UBA1 – Ubiquitin-activating enzyme E1 1, Saccharomyces cerevisiae

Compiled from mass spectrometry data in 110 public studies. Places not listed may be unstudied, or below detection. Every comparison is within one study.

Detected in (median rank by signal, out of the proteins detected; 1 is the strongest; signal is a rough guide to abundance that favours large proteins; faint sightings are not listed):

- cultured cells [#220 of 2800 (96 studies, middle half 150 to 350)]
- meiotic cells [#210 of 2600 (1 study)]
- colonies [#300 of 2500 (1 study)]

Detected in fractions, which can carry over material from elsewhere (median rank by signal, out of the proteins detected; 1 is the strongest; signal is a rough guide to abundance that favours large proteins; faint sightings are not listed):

- cultured cells, soluble fraction [#210 of 2200 (4 studies, 100 to 340)]
- cultured cells, chromatin [#410 of 4300 (2 studies, 290 to 540)]
- cultured cells, vacuoles [#230 of 1200 (3 studies, 76 to 250)]
- cultured cells, cytosol [#350 of 2600 (1 study)]
- cultured cells, insoluble fraction [#430 of 3000 (2 studies, 410 to 460)]
- cultured cells, monosome fraction F1 [#260 of 1000 (1 study)]
- cultured cells, polysome fraction F2 (disomes) [#280 of 920 (1 study)]
- cultured cells, nucleus [#740 of 3400 (2 studies, 690 to 800)]
- cultured cells, 78,000 g pellet [#790 of 2800 (1 study)]
- cultured cells, 24,000 g pellet [#940 of 3400 (1 study)]
- cultured cells, 12,000 g pellet [#1100 of 3600 (1 study)]
- cultured cells, mitochondria [#1200 of 4100 (1 study)]

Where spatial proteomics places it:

- cytosol [yeast cells]

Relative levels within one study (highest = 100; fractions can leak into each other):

- fractions of cultured cells: whole 100, ER membranes, Rtn1 immunoisolation 19, crude membranes 15, carbonate-washed membranes 7
- fractions of cultured cells: 100 kDa filter retentate 100, 50 kDa filter retentate 25, 30 kDa filter retentate 7
- fractions of cultured cells: cytosol 100, 3,000 g pellet 28, 1,000 g pellet 24, 78,000 g pellet 24, down to 6,000 g pellet 21

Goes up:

- 46 °C for 30 min vs 25 °C [soluble fraction of Saccharomyces cerevisiae cultures]: 1.5× (n=3)
- nitrogen limitation (C/N 50) vs carbon limitation [Saccharomyces cerevisiae chemostat cultures at dilution rate 0.2 per hour]: 1.6× (n=2)
- nitrogen limitation (C/N 115) vs carbon limitation [Saccharomyces cerevisiae chemostat cultures at dilution rate 0.2 per hour]: 1.8× (n=2)
- Zeocin vs untreated, in wild-type cells [chromatin fraction of alpha-factor G1-arrested Saccharomyces cerevisiae cells]: 1.3× (n=3)
- 42 °C for 60 min vs 25 °C, Hsf1-depleted Msn2/4-deleted cells [Saccharomyces cerevisiae cells]: 1.7× (n=3)
- 37 °C for 60 min vs 25 °C, Hsf1-depleted Msn2/4-deleted cells [Saccharomyces cerevisiae cells]: 1.5× (n=3)
- Hsf1 depletion with Msn2/Msn4 deletion vs wild type, at 37 °C for 60 min [Saccharomyces cerevisiae cells]: 1.8× (n=3)
- desiccated and rehydrated soluble fraction vs total lysate [clarified lysate of Saccharomyces cerevisiae BY4742 cells from log-phase culture]: 1.7× (n=3)
- 37 °C vs 23 °C in wild type [mitochondria isolated from Saccharomyces cerevisiae YPH499 cells]: 1.6× (n=4)

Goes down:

- rpn4 deletion vs wild type, both untreated [wild-type Saccharomyces cerevisiae cells grown in SCD medium]: 1.6× (n=4)

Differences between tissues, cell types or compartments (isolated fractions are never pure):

- pellet vs supernatant fraction, unstressed [high-speed sedimentation fractions of cross-linked lysate of Saccharomyces cerevisiae cells expressing Myc-tagged Tpk3]: 25× lower (n=3)
- Elo3-isolated ER membranes vs whole cell lysate [Saccharomyces cerevisiae cells expressing Elo3 bait grown in SCD complete medium]: 4.6× lower (n=3)
- Rtn1-isolated ER membranes vs whole cell lysate [Saccharomyces cerevisiae cells expressing Rtn1 bait grown in SCD complete medium]: 4.5× lower (n=3)